## At3g08947, ARM repeat superfamily protein in Arabidopsis thaliana [AT3G08947]

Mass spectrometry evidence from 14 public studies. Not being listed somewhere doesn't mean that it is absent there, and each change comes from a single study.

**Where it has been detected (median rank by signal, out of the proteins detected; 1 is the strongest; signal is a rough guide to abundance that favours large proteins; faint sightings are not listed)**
- seed [no. 2000 of 7800 (1 study)]
- seedling [no. 2100 of 5800 (5 studies, 1100 to 2700)]
- rosette [no. 1800 of 4000 (2 studies, 1700 to 2000)]
- leaf [no. 2000 of 3100 (1 study)]
- whole plant [no. 2800 of 4600 (4 studies, 960 to 3700)]

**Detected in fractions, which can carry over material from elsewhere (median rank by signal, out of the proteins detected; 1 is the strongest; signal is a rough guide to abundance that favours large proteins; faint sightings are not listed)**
- cell suspension culture, soluble fraction [no. 1400 of 6000 (1 study)]

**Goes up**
- proUBQ10::sfGFP-MfnG (OMY-producing) vs wild type [shoots of 14-day-old Arabidopsis thaliana seedlings grown on MS Gelzan plates]: 1.7× (n=3)
- carbon starvation vs control with carbon [Arabidopsis thaliana Col-0 plants]: 2× (n=4)
- carbon starvation vs control with carbon, in atg5 knockout [Arabidopsis thaliana plants]: 2.2× (n=4)
- carbon starvation vs control with carbon, in atg7 knockout [Arabidopsis thaliana plants]: 2.2× (n=4)
- carbon starvation vs control with carbon, in atg8 nine-gene mutant [Arabidopsis thaliana plants]: 1.7× (n=4)